# GPLD1 Phosphatidylinositol-glycan-specific phospholipase D, Sus scrofa

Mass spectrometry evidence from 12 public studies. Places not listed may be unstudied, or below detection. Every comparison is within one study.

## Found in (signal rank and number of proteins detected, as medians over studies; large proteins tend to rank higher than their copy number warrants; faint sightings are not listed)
• blood plasma — rank 97 of 1000 (1 study)
• blood serum — rank 130 of 320 (1 study)
• lung — rank 770 of 4200 (2 studies, 490 to 1100)
• lung — rank 650 of 2800 (2 studies, 180 to 1100)
• cerebrospinal fluid — rank 420 of 740 (1 study)
• lung lower lobe — rank 1100 of 3200 (1 study)
• lung upper lobe — rank 1000 of 2900 (1 study)
• pituitary gland — rank 1800 of 6400 (1 study)
• pancreas — rank 2100 of 6900 (1 study)

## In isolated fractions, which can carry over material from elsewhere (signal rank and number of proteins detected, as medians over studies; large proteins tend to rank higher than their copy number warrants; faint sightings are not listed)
• blood serum, depleted of abundant proteins — rank 80 of 390 (1 study)
• blood plasma, depleted of abundant proteins — rank 170 of 1100 (1 study)

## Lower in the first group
• blood plasma of female Yorkshire pigs depleted of abundant proteins, 36 h into the experiment | abdominal sepsis with early APRV vs sham laparotomy | 2× (n=4)